Proteins co-purifying with V5-tagged MX2 from interferon-treated human A549 cells

MX2 (MxB) is an interferon-induced dynamin-like GTPase that restricts HIV-1 and herpesviruses at the nuclear pore. It was expressed with a V5 tag from a doxycycline-inducible vector in human A549 cells. After interferon-alpha treatment (500 U/ml, 16 h), it was pulled down with anti-V5 beads and compared with a V5-EGFP control pull-down.

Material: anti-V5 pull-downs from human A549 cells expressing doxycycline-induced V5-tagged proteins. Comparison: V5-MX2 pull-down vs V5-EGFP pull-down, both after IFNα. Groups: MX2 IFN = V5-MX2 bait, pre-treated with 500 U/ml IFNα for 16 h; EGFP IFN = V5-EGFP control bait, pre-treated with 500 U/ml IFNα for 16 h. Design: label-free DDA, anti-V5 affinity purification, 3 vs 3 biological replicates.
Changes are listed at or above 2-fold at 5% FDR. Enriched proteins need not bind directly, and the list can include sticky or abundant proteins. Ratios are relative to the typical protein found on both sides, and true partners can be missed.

Of 256 proteins tested, 25 were enriched.

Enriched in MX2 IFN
symbol	name	fold	same_direction_in	q
PPP1R12A	Protein phosphatase 1 regulatory subunit 12A	6.6-fold	3/3	0.02

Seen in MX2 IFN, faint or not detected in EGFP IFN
gene	protein_name	replicates_detected
MX2	Interferon-induced GTP-binding protein Mx2	3/3
MX1	Interferon-induced GTP-binding protein Mx1	3/3
GBP4	Guanylate-binding protein 4	3/3
SSBP1	Single-stranded DNA-binding protein, mitochondrial	3/3
CTSZ	Cathepsin Z	3/3
SF3A2	Splicing factor 3A subunit 2	3/3
C1QBP	Complement component 1 Q subcomponent-binding protein, mitochondrial	3/3
ATP5PO	ATP synthase peripheral stalk subunit OSCP, mitochondrial	3/3
DSTN	Destrin	3/3
TKT	Transketolase	3/3
SFPQ	Splicing factor, proline- and glutamine-rich	3/3
MRPS7	Small ribosomal subunit protein uS7m	3/3
UBXN8	UBX domain-containing protein 8	3/3
SCPEP1	Retinoid-inducible serine carboxypeptidase	3/3
SLC25A3	Solute carrier family 25 member 3	3/3
PMPCB	Mitochondrial-processing peptidase subunit beta	3/3
GANAB	Neutral alpha-glucosidase AB	3/3
RPL29	Large ribosomal subunit protein eL29	3/3
AHCY	Adenosylhomocysteinase	3/3
AKR1C2	Aldo-keto reductase family 1 member C2	3/3
COG1	Conserved oligomeric Golgi complex subunit 1	3/3
PSMD3	26S proteasome non-ATPase regulatory subunit 3	3/3
DIAPH1	Protein diaphanous homolog 1	3/3
VDAC2	Non-selective voltage-gated ion channel VDAC2	3/3

MX1, the closely related interferon-induced GTPase that can oligomerize with MX2, is among the clearest partners. The interferon-induced guanylate-binding protein GBP4 also co-purifies. Both are induced by the interferon pre-treatment.